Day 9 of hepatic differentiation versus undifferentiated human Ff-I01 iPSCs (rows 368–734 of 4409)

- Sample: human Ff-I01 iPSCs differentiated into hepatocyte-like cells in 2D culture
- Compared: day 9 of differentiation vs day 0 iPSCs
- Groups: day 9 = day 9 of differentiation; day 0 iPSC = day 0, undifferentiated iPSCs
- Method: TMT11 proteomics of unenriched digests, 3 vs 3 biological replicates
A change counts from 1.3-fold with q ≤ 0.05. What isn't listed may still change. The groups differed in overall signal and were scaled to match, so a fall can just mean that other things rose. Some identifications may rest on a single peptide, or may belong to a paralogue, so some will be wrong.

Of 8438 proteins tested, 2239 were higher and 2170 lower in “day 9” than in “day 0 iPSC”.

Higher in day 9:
symbol,accession,description,fold,same direction in
PAX6,P26367,Paired box protein Pax-6,5.5×,3/3
SLC39A5,C9JB28,Zinc transporter ZIP5,5.5×,2/2
HGSNAT,Q68CP4,Heparan-alpha-glucosaminide N-acetyltransferase,5.5×,3/3
CTSB,P07858,Cathepsin B,5.5×,3/3
ITGA5,P08648,Integrin alpha-5,5.5×,3/3
MAN2A2,P49641,Alpha-mannosidase 2x,5.4×,3/3
RAI1,Q7Z5J4,Retinoic acid-induced protein 1,5.4×,3/3
PCDH10,Q9P2E7,Protocadherin-10,5.4×,3/3
F10,P00742,Coagulation factor X,5.4×,3/3
C2CD2L,O14523,Phospholipid transfer protein C2CD2L,5.4×,3/3
HHEX,Q03014,Hematopoietically-expressed homeobox protein HHEX,5.4×,2/2
CCDC167,Q5T7F6,Coiled-coil domain-containing protein 167,5.4×,2/2
P3H2,Q8IVL5,Prolyl 3-hydroxylase 2,5.4×,3/3
SDC4,P31431,Syndecan-4,5.3×,3/3
SFT2D2,Q5TIH2,Vesicle transport protein SFT2B,5.3×,2/2
SSR1,P43307,Translocon-associated protein subunit alpha,5.2×,3/3
XIRP2,A4UGR9,Xin actin-binding repeat-containing protein 2,5.2×,3/3
SEMA6D,Q8NFY4,Semaphorin-6D,5.2×,3/3
SPPL2A,H0YNA7,Signal peptide peptidase-like 2A,5.2×,3/3
GPATCH11,Q8N954,G patch domain-containing protein 11,5.2×,3/3
HACD2,Q6Y1H2,Very-long-chain (3R)-3-hydroxyacyl-CoA dehydratase 2,5.2×,3/3
HMOX1,P09601,Heme oxygenase 1,5.2×,3/3
RHBDD2,Q6NTF9,Rhomboid domain-containing protein 2,5.1×,3/3
PURA,Q00577,Transcriptional activator protein Pur-alpha,5.1×,3/3
STX3,Q13277,Syntaxin-3,5.1×,3/3
SLC5A9,Q2M3M2,Sodium/glucose cotransporter 4,5.1×,2/2
VAMP8,Q9BV40,Vesicle-associated membrane protein 8,5.1×,3/3
SPINT1,O43278,Kunitz-type protease inhibitor 1,5.1×,2/2
CAMK2D,D6R938,Calcium/calmodulin-dependent protein kinase type II subunit delta,5.1×,3/3
MRC2,Q9UBG0,C-type mannose receptor 2,5.1×,3/3
CMTM4,J3QRP2,CKLF-like MARVEL transmembrane domain-containing protein 4,5.1×,3/3
ELOVL1,Q9BW60,Very long chain fatty acid elongase 1,5.1×,3/3
NPNT,Q6UXI9,Nephronectin,5.1×,3/3
LEMD2,Q8NC56,LEM domain-containing protein 2,5×,3/3
SACM1L,Q9NTJ5,Phosphatidylinositol-3-phosphatase SAC1,5×,3/3
PRSS23,O95084,Serine protease 23,5×,3/3
FKBP9,O95302,Peptidyl-prolyl cis-trans isomerase FKBP9,5×,3/3
SULF2,G3XAE6,Extracellular sulfatase Sulf-2,5×,3/3
USP2,O75604,Ubiquitin carboxyl-terminal hydrolase 2,5×,2/2
VWCE,Q96DN2,von Willebrand factor C and EGF domain-containing protein,5×,2/2
RHOC,Q5JR08,Rho-related GTP-binding protein RhoC,5×,3/3
MYOF,Q9NZM1,Myoferlin,5×,3/3
ORAI1,Q96D31,Calcium release-activated calcium channel protein 1,4.9×,3/3
PLCE1,Q9P212,"1-phosphatidylinositol 4,5-bisphosphate phosphodiesterase epsilon-1",4.9×,3/3
FST,P19883,Follistatin,4.9×,3/3
CRELD1,Q96HD1,Protein disulfide isomerase CRELD1,4.9×,3/3
SGPL1,O95470,Sphingosine-1-phosphate lyase 1,4.9×,3/3
TSPAN14,Q8NG11,Tetraspanin-14,4.9×,3/3
KBTBD8,Q8NFY9,Kelch repeat and BTB domain-containing protein 8,4.9×,3/3
MYORG,Q6NSJ0,Myogenesis-regulating glycosidase,4.8×,3/3
YIPF5,Q969M3,Protein YIPF5,4.8×,3/3
DHRS7,Q9Y394,Dehydrogenase/reductase SDR family member 7,4.8×,3/3
C1S,F8WCZ6,Complement C1s subcomponent,4.8×,3/3
PLXNA2,O75051,Plexin-A2,4.8×,3/3
H2AX,P16104,Histone H2AX,4.8×,3/3
TMEM201,H0Y4R5,Transmembrane protein 201,4.8×,3/3
ENPP2,E7EUF1,Ectonucleotide pyrophosphatase/phosphodiesterase family member 2,4.8×,3/3
LPIN1,Q14693,Phosphatidate phosphatase LPIN1,4.8×,3/3
KIT,P10721,Mast/stem cell growth factor receptor Kit,4.8×,3/3
PIGN,O95427,GPI ethanolamine phosphate transferase 1,4.7×,3/3
CTSL,P07711,Procathepsin L,4.7×,3/3
EHHADH,Q08426,Peroxisomal bifunctional enzyme,4.7×,3/3
HAS2,Q92819,Hyaluronan synthase 2,4.7×,3/3
MBOAT7,Q96N66,Membrane-bound acylglycerophosphatidylinositol O-acyltransferase MBOAT7,4.7×,3/3
PTPRM,E7EPS8,Protein-tyrosine-phosphatase,4.7×,3/3
NRGN,Q92686,Neurogranin,4.7×,2/2
KRT18,P05783,"Keratin, type I cytoskeletal 18",4.7×,3/3
ATP5IF1,Q9UII2,"ATPase inhibitor, mitochondrial",4.6×,3/3
SOWAHB,A6NEL2,Ankyrin repeat domain-containing protein SOWAHB,4.6×,2/2
PLA2G12B,Q9BX93,Group XIIB secretory phospholipase A2-like protein,4.6×,3/3
TDRD7,Q8NHU6,Tudor domain-containing protein 7,4.6×,3/3
HSPG2,P98160,Basement membrane-specific heparan sulfate proteoglycan core protein,4.6×,3/3
ZNF512B,Q96KM6,Zinc finger protein 512B,4.6×,3/3
DNAJC25,Q9H1X3,DnaJ homolog subfamily C member 25,4.6×,3/3
AGPAT1,Q99943,1-acyl-sn-glycerol-3-phosphate acyltransferase alpha,4.6×,3/3
SDC3,D3DPN2,Syndecan,4.6×,2/2
STIM1,Q13586,Stromal interaction molecule 1,4.6×,3/3
SLC36A1,E5RHG5,Proton-coupled amino acid transporter 1,4.6×,3/3
C2CD2,Q9Y426,C2 domain-containing protein 2,4.6×,3/3
PDLIM1,O00151,PDZ and LIM domain protein 1,4.5×,3/3
SEC62,Q99442,Translocation protein SEC62,4.5×,3/3
CLN3,Q9UBD8,Battenin,4.5×,2/2
LMBR1,F8WCL1,Limb region 1 protein homolog,4.5×,3/3
TMEM88,Q6PEY1,Transmembrane protein 88,4.5×,2/2
SMPD4,Q9NXE4,Sphingomyelin phosphodiesterase 4,4.5×,3/3
RTN1,Q16799,Reticulon-1,4.5×,3/3
TMOD1,P28289,Tropomodulin-1,4.5×,3/3
PRODH2,K7ENT8,Probable proline dehydrogenase 2,4.5×,3/3
FARP1,C9JME2,"FERM, RhoGEF and pleckstrin domain-containing protein 1",4.5×,3/3
BAD,Q92934,Bcl2-associated agonist of cell death,4.5×,3/3
TNFRSF19,Q9NS68,Tumor necrosis factor receptor superfamily member 19,4.5×,2/2
ZHX1,H0YB50,Zinc fingers and homeoboxes protein 1,4.4×,2/2
GPC6,Q9Y625,Glypican-6,4.4×,3/3
ATL3,Q6DD88,Atlastin-3,4.4×,3/3
FGF17,O60258,Fibroblast growth factor 17,4.4×,2/2
NAV2,Q8IVL1,Neuron navigator 2,4.4×,3/3
EI24,E9PL33,Etoposide-induced protein 2.4 homolog,4.4×,3/3
TCEA3,O75764,Transcription elongation factor A protein 3,4.4×,3/3
APOE,P02649,Apolipoprotein E,4.4×,3/3
ERVS71-1,P61550,Endogenous retrovirus group S71 member 1 Env polyprotein,4.4×,3/3
NF2,P35240,Merlin,4.4×,3/3
ERBB4,Q15303,Receptor tyrosine-protein kinase erbB-4,4.4×,3/3
EFNB2,P52799,Ephrin-B2,4.4×,2/2
SYTL5,Q8TDW5,Synaptotagmin-like protein 5,4.4×,3/3
NDUFAF8,A1L188,NADH dehydrogenase [ubiquinone] 1 alpha subcomplex assembly factor 8,4.4×,3/3
PXDN,Q92626,Peroxidasin homolog,4.4×,3/3
NXNL1,M0R296,Nucleoredoxin-like protein 1,4.3×,3/3
CADM1,Q9BY67,Cell adhesion molecule 1,4.3×,3/3
GPR39,O43194,G-protein coupled receptor 39,4.3×,2/2
PNMA2,Q9UL42,Paraneoplastic antigen Ma2,4.3×,3/3
GALNT10,Q86SR1,Polypeptide N-acetylgalactosaminyltransferase 10,4.3×,3/3
RALB,P11234,Ras-related protein Ral-B,4.3×,3/3
TMEM141,Q96I45,Transmembrane protein 141,4.3×,3/3
KTN1,Q86UP2,Kinectin,4.3×,3/3
ARL6IP5,O75915,PRA1 family protein 3,4.3×,3/3
LLGL2,J3QRV5,Lethal(2) giant larvae protein homolog 2,4.3×,3/3
AGRN,O00468,Agrin,4.3×,3/3
EFNA5,P52803,Ephrin-A5,4.3×,3/3
POMC,P01189,Pro-opiomelanocortin,4.3×,3/3
SYNE3,Q6ZMZ3,Nesprin-3,4.3×,3/3
DPY19L1,Q2PZI1,Protein C-mannosyl-transferase DPY19L1,4.3×,3/3
F3,P13726,Tissue factor,4.2×,3/3
SUCO,Q9UBS9,SUN domain-containing ossification factor,4.2×,3/3
MACROH2A1,O75367,Core histone macro-H2A.1,4.2×,3/3
ENTPD7,Q9NQZ7,Ectonucleoside triphosphate diphosphohydrolase 7,4.2×,3/3
SLC25A24,Q6NUK1,Mitochondrial adenyl nucleotide antiporter SLC25A24,4.2×,3/3
OCLN,Q16625,Occludin,4.2×,3/3
JUP,P14923,Junction plakoglobin,4.2×,3/3
GPC1,P35052,Glypican-1,4.2×,3/3
MXRA7,P84157,Matrix-remodeling-associated protein 7,4.2×,3/3
SLC35F6,Q8N357,Solute carrier family 35 member F6,4.2×,3/3
ZFPM1,Q8IX07,Zinc finger protein ZFPM1,4.2×,3/3
MECP2,P51608,Methyl-CpG-binding protein 2,4.2×,3/3
HILPDA,Q9Y5L2,Hypoxia-inducible lipid droplet-associated protein,4.2×,2/2
VIL1,P09327,Villin-1,4.2×,3/3
ABHD16A,B0UXB6,Abhydrolase domain-containing protein 16A,4.2×,3/3
EPHB2,B1AKC9,Receptor protein-tyrosine kinase,4.1×,3/3
DSG2,Q14126,Desmoglein-2,4.1×,3/3
SCARF2,Q96GP6,Scavenger receptor class F member 2,4.1×,3/3
ENPEP,Q07075,Glutamyl aminopeptidase,4.1×,3/3
MBP,J3KS94,Myelin basic protein,4.1×,2/2
PRDM2,Q13029,PR domain zinc finger protein 2,4.1×,3/3
TBC1D10A,Q9BXI6,TBC1 domain family member 10A,4.1×,3/3
PRSS35,Q8N3Z0,Inactive serine protease 35,4.1×,2/2
BCL2L1,Q5QP56,Bcl-2-like protein 1,4.1×,3/3
TNFRSF10C,O14798,Tumor necrosis factor receptor superfamily member 10C,4.1×,3/3
SELS,Q6GYA4,Selenoprotein S,4.1×,3/3
LIPG,J3QQQ0,Endothelial lipase,4.1×,3/3
LAMA1,P25391,Laminin subunit alpha-1,4.1×,3/3
NTN1,O95631,Netrin-1,4.1×,2/2
CNTRL,Q7Z7A1,Centriolin,4×,3/3
SPNS1,H3BMF4,Protein spinster homolog 1,4×,3/3
PPFIBP2,Q8ND30,Liprin-beta-2,4×,3/3
TBL2,E9PF19,Transducin beta-like protein 2,4×,3/3
TMX4,Q9H1E5,Thioredoxin-related transmembrane protein 4,4×,3/3
GNG10,P50151,Guanine nucleotide-binding protein G(I)/G(S)/G(O) subunit gamma-10,4×,3/3
PLCD1,P51178,"1-phosphatidylinositol 4,5-bisphosphate phosphodiesterase delta-1",4×,3/3
TRIQK,E5RG44,Triple QxxK/R motif-containing protein,4×,3/3
EPCAM,B5MCA4,Epithelial cell adhesion molecule,3.9×,3/3
UNC93B1,Q9H1C4,Protein unc-93 homolog B1,3.9×,3/3
GXYLT1,Q4G148,Glucoside xylosyltransferase 1,3.9×,3/3
ALG5,B4DR67,Dolichyl-phosphate beta-glucosyltransferase,3.9×,3/3
ENPP4,Q9Y6X5,Bis(5'-adenosyl)-triphosphatase ENPP4,3.9×,3/3
CNEP1R1,H3BN40,Nuclear envelope phosphatase-regulatory subunit 1,3.9×,3/3
TLNRD1,Q9H1K6,Talin rod domain-containing protein 1,3.9×,3/3
GAS2L1,Q99501,GAS2-like protein 1,3.9×,3/3
SEC61B,P60468,Protein transport protein Sec61 subunit beta,3.9×,3/3
ADIPOR1,F8W782,Adiponectin receptor protein 1,3.9×,3/3
LMNA,P02545,Prelamin-A/C,3.9×,3/3
SPINT1,F5H877,Kunitz-type protease inhibitor 1,3.9×,3/3
C18orf32,Q8TCD1,UPF0729 protein C18orf32,3.9×,3/3
EFCAB14,O75071,EF-hand calcium-binding domain-containing protein 14,3.9×,3/3
KCNK1,O00180,Potassium channel subfamily K member 1,3.9×,3/3
TMEM68,Q96MH6,DGAT1/2-independent enzyme synthesizing storage lipids,3.9×,3/3
TMEM132A,Q24JP5,Transmembrane protein 132A,3.9×,3/3
SLC25A20,O43772,Mitochondrial carnitine/acylcarnitine carrier protein,3.9×,3/3
GAPDHS,O14556,"Glyceraldehyde-3-phosphate dehydrogenase, testis-specific",3.9×,2/2
TMUB1,C9JE12,Transmembrane and ubiquitin-like domain-containing protein 1,3.9×,3/3
DHCR24,Q15392,Delta(24)-sterol reductase,3.9×,3/3
GSC,P56915,Homeobox protein goosecoid,3.9×,2/2
TMCO1,Q9UM00,Calcium load-activated calcium channel,3.9×,3/3
GBA1,P04062,Lysosomal acid glucosylceramidase,3.9×,3/3
ATP9A,O75110,Probable phospholipid-transporting ATPase IIA,3.8×,3/3

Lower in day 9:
gene,accession,protein name,fold,same direction in
AKAP12,Q02952,A-kinase anchor protein 12,4×,3/3
QTRT1,Q9BXR0,Queuine tRNA-ribosyltransferase catalytic subunit 1,4×,3/3
FABP7,O15540,"Fatty acid-binding protein, brain",4×,3/3
AXL,M0R0W6,Receptor protein-tyrosine kinase,4×,2/2
NCDN,Q9UBB6,Neurochondrin,3.9×,3/3
MCM2,P49736,DNA replication licensing factor MCM2,3.9×,3/3
DBI,P07108,Acyl-CoA-binding protein,3.9×,3/3
GINS2,Q9Y248,DNA replication complex GINS protein PSF2,3.9×,3/3
CUEDC2,Q9H467,CUE domain-containing protein 2,3.9×,3/3
CORO1A,P31146,Coronin-1A,3.9×,3/3
PRKCB,P05771,Protein kinase C beta type,3.9×,2/2
UBE2S,Q16763,Ubiquitin-conjugating enzyme E2 S,3.9×,3/3
BUB1,O43683,Mitotic checkpoint serine/threonine-protein kinase BUB1,3.9×,3/3
CHAC2,Q8WUX2,Glutathione-specific gamma-glutamylcyclotransferase 2,3.9×,2/2
KIAA0368,J3KN16,Proteasome-associated protein ECM29 homolog,3.9×,3/3
NAA20,P61599,N-alpha-acetyltransferase 20,3.9×,3/3
AS3MT,Q9HBK9,Arsenite methyltransferase,3.9×,3/3
MID1IP1,Q9NPA3,Mid1-interacting protein 1,3.8×,3/3
ACACA,Q13085,Acetyl-CoA carboxylase 1,3.8×,3/3
REXO2,H0YGR4,"Oligoribonuclease, mitochondrial",3.8×,3/3
DHPS,P49366,Deoxyhypusine synthase,3.8×,3/3
TTC9,Q92623,Tetratricopeptide repeat protein 9A,3.8×,3/3
NUDT3,O95989,Diphosphoinositol polyphosphate phosphohydrolase 1,3.8×,3/3
HN1L,A6NGP5,Hematological and neurological expressed 1-like protein,3.8×,3/3
ADSS1,Q8N142,Adenylosuccinate synthetase isozyme 1,3.8×,3/3
FAM64A,I3L419,Protein FAM64A,3.8×,3/3
PRIM2,P49643,DNA primase large subunit,3.8×,3/3
TARS1,P26639,"Threonine--tRNA ligase 1, cytoplasmic",3.8×,3/3
MTRR,Q9UBK8,Methionine synthase reductase,3.8×,3/3
GSTT1,P30711,Glutathione S-transferase theta-1,3.8×,3/3
FANCI,Q9NVI1,Fanconi anemia group I protein,3.7×,3/3
MCM7,P33993,DNA replication licensing factor MCM7,3.7×,3/3
STAT5A,K7EK35,Signal transducer and activator of transcription,3.7×,3/3
KIF15,Q9NS87,Kinesin-like protein KIF15,3.7×,3/3
PDK1,Q15118,"[Pyruvate dehydrogenase (acetyl-transferring)] kinase isozyme 1, mitochondrial",3.7×,3/3
WDR62,O43379,WD repeat-containing protein 62,3.7×,3/3
NRD1,B1AKJ5,Nardilysin,3.7×,3/3
CCNA2,P20248,Cyclin-A2,3.7×,3/3
CDC20,Q12834,Cell division cycle protein 20 homolog,3.7×,3/3
LDHB,P07195,L-lactate dehydrogenase B chain,3.7×,3/3
TTF2,Q9UNY4,Transcription termination factor 2,3.7×,3/3
PPM1B,O75688,Protein phosphatase 1B,3.7×,3/3
MCM6,Q14566,DNA replication licensing factor MCM6,3.6×,3/3
SHMT1,P34896,"Serine hydroxymethyltransferase, cytosolic",3.6×,3/3
EIF2AK4,Q9P2K8,eIF-2-alpha kinase GCN2,3.6×,3/3
MCM4,P33991,DNA replication licensing factor MCM4,3.6×,3/3
TATDN1,Q6P1N9,Deoxyribonuclease TATDN1,3.6×,3/3
SORD,Q00796,Sorbitol dehydrogenase,3.6×,3/3
ECHDC3,Q96DC8,"Enoyl-CoA hydratase domain-containing protein 3, mitochondrial",3.6×,3/3
IRF2BPL,Q9H1B7,Probable E3 ubiquitin-protein ligase IRF2BPL,3.6×,3/3
TBCD,J3KR97,Tubulin-specific chaperone D,3.6×,3/3
NCAPG,Q9BPX3,Condensin complex subunit 3,3.6×,3/3
HIRIP3,Q9BW71,HIRA-interacting protein 3,3.6×,3/3
IPO9,Q96P70,Importin-9,3.6×,3/3
GINS4,Q9BRT9,DNA replication complex GINS protein SLD5,3.6×,3/3
STK4,Q13043,Serine/threonine-protein kinase 4,3.6×,3/3
PLS3,P13797,Plastin-3,3.6×,3/3
GMPS,P49915,GMP synthase [glutamine-hydrolyzing],3.6×,3/3
PAWR,Q96IZ0,PRKC apoptosis WT1 regulator protein,3.6×,3/3
RIDA,P52758,2-iminobutanoate/2-iminopropanoate deaminase,3.6×,3/3
SYN1,P17600,Synapsin-1,3.6×,3/3
ALPL,P05186,"Alkaline phosphatase, tissue-nonspecific isozyme",3.6×,3/3
EEF2K,O00418,Eukaryotic elongation factor 2 kinase,3.5×,3/3
NCAPH,E9PHA2,Condensin complex subunit 2,3.5×,3/3
TCF12,Q99081,Transcription factor 12,3.5×,3/3
GINS1,Q14691,DNA replication complex GINS protein PSF1,3.5×,3/3
KLRG2,A4D1S0,Killer cell lectin-like receptor subfamily G member 2,3.5×,3/3
SEPT3,B7Z686,Neuronal-specific septin-3,3.5×,3/3
NADK,Q5QPS5,NAD kinase,3.5×,2/2
EIF5A,P63241,Eukaryotic translation initiation factor 5A-1,3.5×,3/3
CCDC88A,Q3V6T2,Girdin,3.5×,3/3
POLR2M,Q6EEV4,"DNA-directed RNA polymerase II subunit GRINL1A, isoforms 4/5",3.5×,3/3
UBE2H,C9JZG9,Ubiquitin-conjugating enzyme E2 H,3.5×,3/3
DNPH1,H0Y8X4,2-deoxynucleoside 5-phosphate N-hydrolase 1,3.5×,3/3
DYSF,O75923,Dysferlin,3.5×,3/3
ARL2,P36404,ADP-ribosylation factor-like protein 2,3.5×,3/3
MCM3,P25205,DNA replication licensing factor MCM3,3.5×,3/3
ALDOA,P04075,Fructose-bisphosphate aldolase A,3.5×,3/3
CTTNBP2,Q8WZ74,Cortactin-binding protein 2,3.4×,3/3
TARBP1,Q13395,tRNA (guanosine(18)-2'-O)-methyltransferase TARBP1,3.4×,3/3
ACY1,B4DNW0,Aminoacylase-1,3.4×,3/3
TDRP,Q86YL5,Testis development-related protein,3.4×,3/3
EHD2,Q9NZN4,EH domain-containing protein 2,3.4×,3/3
SNUPN,H3BUB4,Snurportin-1,3.4×,3/3
BID,P55957,BH3-interacting domain death agonist,3.4×,3/3
GNE,Q9Y223,Bifunctional UDP-N-acetylglucosamine 2-epimerase/N-acetylmannosamine kinase,3.4×,3/3
NAB2,Q15742,NGFI-A-binding protein 2,3.4×,3/3
PSRC1,Q5T2Z1,Proline/serine-rich coiled-coil protein 1,3.4×,3/3
VRTN,Q9H8Y1,Vertnin,3.4×,3/3
TKT,P29401,Transketolase,3.4×,3/3
PPP1R35,Q8TAP8,Protein phosphatase 1 regulatory subunit 35,3.4×,2/2
OIP5,O43482,Protein Mis18-beta,3.4×,2/2
NASP,P49321,Nuclear autoantigenic sperm protein,3.4×,3/3
SLC2A1,P11166,"Solute carrier family 2, facilitated glucose transporter member 1",3.4×,3/3
CYB5R2,Q6BCY4,NADH-cytochrome b5 reductase 2,3.4×,3/3
PBK,Q96KB5,Lymphokine-activated killer T-cell-originated protein kinase,3.4×,3/3
TGFB1I1,O43294,Transforming growth factor beta-1-induced transcript 1 protein,3.4×,3/3
ATIC,P31939,Bifunctional purine biosynthesis protein ATIC,3.4×,3/3
WDCP,Q9H6R7,WD repeat and coiled-coil-containing protein,3.4×,3/3
DOHH,Q9BU89,Deoxyhypusine hydroxylase,3.4×,3/3
CCNB1,P14635,G2/mitotic-specific cyclin-B1,3.4×,3/3
PIR,O00625,Pirin,3.4×,3/3
AKR1A1,P14550,Aldo-keto reductase family 1 member A1,3.4×,3/3
RAVER1,Q8IY67,Ribonucleoprotein PTB-binding 1,3.3×,2/2
ENOSF1,Q7L5Y1,Mitochondrial enolase superfamily member 1,3.3×,3/3
QSER1,Q2KHR3,Glutamine and serine-rich protein 1,3.3×,3/3
KIF2C,Q99661,Kinesin-like protein KIF2C,3.3×,3/3
RCOR2,Q8IZ40,REST corepressor 2,3.3×,3/3
NACA,F8VZJ2,Nascent polypeptide-associated complex subunit alpha,3.3×,3/3
SKA1,Q96BD8,SKA complex subunit 1,3.3×,3/3
MOB3B,Q86TA1,MOB kinase activator 3B,3.3×,3/3
ARPP19,P56211,cAMP-regulated phosphoprotein 19,3.3×,3/3
RMI2,Q96E14,RecQ-mediated genome instability protein 2,3.3×,2/2
RIC8B,B7WPL0,Synembryn-B,3.3×,3/3
TMSB4X,P62328,Thymosin beta-4,3.3×,3/3
HN1,J3KT51,Hematological and neurological expressed 1 protein,3.3×,3/3
PAK1,Q13153,Serine/threonine-protein kinase PAK 1,3.3×,3/3
GSTM4,Q03013,Glutathione S-transferase Mu 4,3.3×,2/2
POLE2,P56282,DNA polymerase epsilon subunit 2,3.3×,3/3
NUDT1,P36639,Oxidized purine nucleoside triphosphate hydrolase,3.3×,3/3
PAFAH1B3,Q15102,Platelet-activating factor acetylhydrolase IB subunit alpha1,3.3×,3/3
AARSD1,Q9BTE6,Alanyl-tRNA editing protein Aarsd1,3.3×,3/3
QTRT2,Q9H974,Queuine tRNA-ribosyltransferase accessory subunit 2,3.3×,3/3
PRIM1,P49642,DNA primase small subunit,3.3×,3/3
CFAP298,P57076,Cilia- and flagella-associated protein 298,3.3×,3/3
SRM,P19623,Spermidine synthase,3.3×,3/3
ABRACL,Q9P1F3,Costars family protein ABRACL,3.3×,3/3
HSPB8,Q9UJY1,Heat shock protein beta-8,3.3×,3/3
GPCPD1,Q9NPB8,Glycerophosphocholine phosphodiesterase GPCPD1,3.3×,3/3
RCC2,Q9P258,Protein RCC2,3.2×,3/3
NUDT10,Q8NFP7,Diphosphoinositol polyphosphate phosphohydrolase 3-alpha,3.2×,3/3
PMS1,P54277,PMS1 protein homolog 1,3.2×,3/3
WBP2,K7EIJ0,WW domain-binding protein 2,3.2×,2/2
PSMG1,O95456,Proteasome assembly chaperone 1,3.2×,3/3
DCTPP1,Q9H773,dCTP pyrophosphatase 1,3.2×,3/3
SULT1A3,P50224,Sulfotransferase 1A3,3.2×,3/3
SEPW1,F8WB74,Selenoprotein W,3.2×,2/2
CFDP1,Q9UEE9,Craniofacial development protein 1,3.2×,3/3
ISYNA1,G3V1R9,Inositol-3-phosphate synthase 1,3.2×,3/3
PSME2,Q9UL46,Proteasome activator complex subunit 2,3.2×,3/3
THADA,Q6YHU6,tRNA (32-2'-O)-methyltransferase regulator THADA,3.2×,3/3
CDC123,O75794,Translation initiation factor eIF2 assembly protein,3.2×,3/3
MPI,P34949,Mannose-6-phosphate isomerase,3.2×,3/3
TTC27,Q6P3X3,Tetratricopeptide repeat protein 27,3.2×,3/3
CYP2S1,Q96SQ9,Cytochrome P450 2S1,3.2×,3/3
MTR,Q99707,Methionine synthase,3.2×,3/3
FZD2,Q14332,Frizzled-2,3.2×,3/3
CUTA,O60888,Protein CutA,3.1×,3/3
AARS1,P49588,"Alanine--tRNA ligase, cytoplasmic",3.1×,3/3
IMPACT,Q9P2X3,Protein IMPACT,3.1×,3/3
SELENBP1,Q13228,Methanethiol oxidase,3.1×,3/3
HSPB11,A6NIR2,Intraflagellar transport protein 25 homolog,3.1×,3/3
SMPDL3B,Q92485,Acid sphingomyelinase-like phosphodiesterase 3b,3.1×,3/3
PSMG4,D6RB92,Proteasome assembly chaperone 4,3.1×,3/3
TTLL12,Q14166,Tubulin--tyrosine ligase-like protein 12,3.1×,3/3
ATG4C,C9JC51,Cysteine protease ATG4C,3.1×,3/3
PFKP,Q01813,"ATP-dependent 6-phosphofructokinase, platelet type",3.1×,3/3
TUT1,F5H0R1,Speckle targeted PIP5K1A-regulated poly(A) polymerase,3.1×,3/3
INPP5B,P32019,"Type II inositol 1,4,5-trisphosphate 5-phosphatase",3.1×,3/3
IVNS1ABP,Q9Y6Y0,Influenza virus NS1A-binding protein,3.1×,3/3
NUBP1,P53384,Cytosolic Fe-S cluster assembly factor NUBP1,3.1×,3/3
GINS3,Q9BRX5,DNA replication complex GINS protein PSF3,3.1×,3/3
CHN1,P15882,N-chimaerin,3.1×,3/3
HSP90AB1,P08238,Heat shock protein HSP 90-beta,3.1×,3/3
JPT2,Q9H910,Jupiter microtubule associated homolog 2,3.1×,3/3
YBX3,P16989,Y-box-binding protein 3,3.1×,3/3
GABARAPL2,P60520,Gamma-aminobutyric acid receptor-associated protein-like 2,3.1×,3/3
ACBD6,Q9BR61,Acyl-CoA-binding domain-containing protein 6,3.1×,3/3
GPATCH4,Q5T3I0,G patch domain-containing protein 4,3.1×,3/3
HOOK1,Q9UJC3,Protein Hook homolog 1,3.1×,3/3
CRYM,Q14894,Ketimine reductase mu-crystallin,3.1×,3/3
TBC1D15,Q8TC07,TBC1 domain family member 15,3×,3/3
SORBS1,Q9BX66,Sorbin and SH3 domain-containing protein 1,3×,3/3
PLEKHG4B,Q96PX9,Pleckstrin homology domain-containing family G member 4B,3×,3/3
PRMT3,O60678,Protein arginine N-methyltransferase 3,3×,3/3
CLIC4,Q9Y696,Chloride intracellular channel protein 4,3×,3/3
CHEK1,O14757,Serine/threonine-protein kinase Chk1,3×,3/3
IRF3,Q14653,Interferon regulatory factor 3,3×,3/3
EPB41L4B,Q9H329,Band 4.1-like protein 4B,3×,2/2
SMS,P52788,Spermine synthase,3×,3/3
WDHD1,O75717,WD repeat and HMG-box DNA-binding protein 1,3×,3/3
MCM5,P33992,DNA replication licensing factor MCM5,3×,3/3
RABL2B,Q9UNT1,Rab-like protein 2B,3×,3/3
PPP2CA,P67775,Serine/threonine-protein phosphatase 2A catalytic subunit alpha isoform,3×,3/3